# Toxoplasma gondii TGGT1_232710 – ribosomal protein RPS3A [A0A125YZM8]

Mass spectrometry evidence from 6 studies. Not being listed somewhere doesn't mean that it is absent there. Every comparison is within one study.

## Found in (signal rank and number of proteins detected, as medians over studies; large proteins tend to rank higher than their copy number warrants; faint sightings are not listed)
- tachyzoites — #54 of 4400 (3 studies, 53 to 110)
- cultured cells — #66 of 2600 (1 study)

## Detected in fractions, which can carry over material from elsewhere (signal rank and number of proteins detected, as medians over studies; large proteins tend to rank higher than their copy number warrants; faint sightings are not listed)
- tachyzoites, cytoskeleton — #32 of 980 (1 study)

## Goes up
- Toxoplasma gondii infection vs uninfected, in cultured human cells: 59-fold (n=6)